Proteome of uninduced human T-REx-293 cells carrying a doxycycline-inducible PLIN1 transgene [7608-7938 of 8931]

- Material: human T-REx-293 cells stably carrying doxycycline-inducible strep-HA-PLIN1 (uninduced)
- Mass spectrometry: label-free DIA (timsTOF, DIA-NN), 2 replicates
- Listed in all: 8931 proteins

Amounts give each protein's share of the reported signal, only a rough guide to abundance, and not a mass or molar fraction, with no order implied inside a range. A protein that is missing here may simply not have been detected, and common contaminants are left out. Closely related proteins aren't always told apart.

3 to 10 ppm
ABTB3; ACAD10; ACSM3; ACTR3B; ADAM22; AIG1; ALS2; ANGEL1; ANKRD40; ANKRD49; ANTKMT; AP1AR; AP3B2; AP5B1; ASIC1; ATXN7L3B.
B4GALT4; BACH2; BBC3; BCDIN3D; BCL11B; BCL2L11; BCL7A; BCL7B; BCL9; BORCS7; BST2; BTD; BTG1; BTRC; C2CD2L; C4A.
C6orf89; CA13; CABLES2; CCDC71; CDC37L1; CDCA7; CDH7; CDIN1; CDK17; CDKN2C; CEP112; CEP57L1; CES3; CGNL1; CHCHD4; CHD9.
CHST12; COL18A1; COL2A1; COL6A3; COMMD6; COQ10B; CORO2B; CPE; CRYBG1; CSPP1; CTBS; CTIF; CTSL; CTTNBP2; CXCR4; CYP2U1.
DDX60; DENND2B; DENND5B; DEPDC7; DESI1; DGCR2; DGKZ; DHRS2; DMTN; DOCK2; DPF1; DTWD2; E2F1; EFCAB7; EIF2AK1; ELF2.
ELMO1; ENOX2; ENTPD7; EOLA1/EOLA2; EPHA3; ETV3; EXPH5; EXT1; FAM193A; FAM210B; FANCE; FER; FGD4; FGD6; FMOD; FOXA1.
FOXD2; FOXM1; FRMD6; FRS2; FURIN; FZD6; GALNT10; GALT; GBA2; GCHFR; GJC1; GON4L; GORAB; GPS2; GSDME; GUCD1.
HAUS7; HECW2; HEG1; HERPUD2; HES1; HIPK2; HJURP; HOXD11; HPS5; HSPA12B; ICOSLG; IL10RB; IMMP2L; INO80B; IQCJ-SCHIP1; ITGB4.
ITPKB; KATNBL1; KBTBD8; KCTD17; KDM8; KIF13A; KIF16B; KLHL14; KLHL18; LAMA1; LAMB2; LCP2; LEF1; LGR4; LIAT1; LIFR.
LIPT1; LMTK2; LRP4; LRRC14; LRRC28; LTO1; LYSMD3; MAP2; MAP3K5; MAPDA; MARVELD1; MBD4; MCOLN2; MDM2; MED11; MED12L/MED12.
MEF2D; METAP1D; MGAT4A; MGAT4B; MICAL1; MIGA2; MLF1; MLH3; MLLT6; MLXIP; MMP15; MORC4; MSANTD4; MTERF2; MVB12B; NAB1.
NACC2; NBPF19/NBPF9/NBPF12; NBPF3; NCKAP5L; NCOA1; NDOR1; NEU3; NOVA1; NQO1; NQO2; NTN1; OSMR; PALB2; PDE4D; PDE8A; PHC1.
PIAS3; PIK3CB; PITPNC1; PITX1; PJA1; PKLR; PLAT; POSTN; PPDPF; PPFIA3; PPM1D; PPP1R15B; PRICKLE3; PRKAB2; PRR14; PRR36.
PTPN6; PYGO2; RAB11FIP4; RABAC1; RAD51B; RAD51D; RASA2; RASSF7; RBL1; RBM20; RCAN3; RFNG; RIC1; RIMKLB; RINL; RIPK4.
RNF146; RNF8; RNFT1; RPUSD1; RUNX2; RXRA; SCYL3; SGCE; SH3BP5; SH3D19; SHB; SHROOM3; SIX4; SLC19A2; SLC25A26; SLC25A36.
SLC26A6; SLC2A6; SLC35G2; SLC39A7; SLC43A2; SLC49A4; SLC67A1; SLF1; SMARCD3; SMIM1; SNAPC1; SNAPC3; SP110; SPATA2; SPG11; SPHK2.
SPO11; SPON1; SPRYD3; SRGAP1; STK16; STK35; STON2; SUCO; SYNJ2; SZT2; TAFAZZIN; TC2N; TCEANC2; TCP11L1; TCTN2; TEC.
TGFB1I1; TGIF1/TGIF2; TIFA; TIGD5; TLCD1; TLN2; TMEM147; TMEM163; TMEM181; TMEM248; TMEM260; TOB2; TOMM40L; TRIM36; TRIM38; TRMT2B.
TSEN15; TSPAN31; TSPAN33; TSPAN9; TULP3; TUSC2; TYRO3; UBE2F; UBE3B; UBTD2; UPF3A; UPP1; UQCC3; USP31; USP37; USP4.
WASHC2C; WDFY2; WDR25; WNT5A; WWC2; ZBED4; ZBTB18; ZBTB2; ZBTB40; ZBTB43; ZBTB7A; ZDHHC3; ZFAND5; ZFP30; ZKSCAN4; ZMYND11.
ZNF234; ZNF268; ZNF503; ZNF607; ZNF652; ZNF66; ZNF780A; ZNF845; ZNF865; ZRANB1; ZRSR2.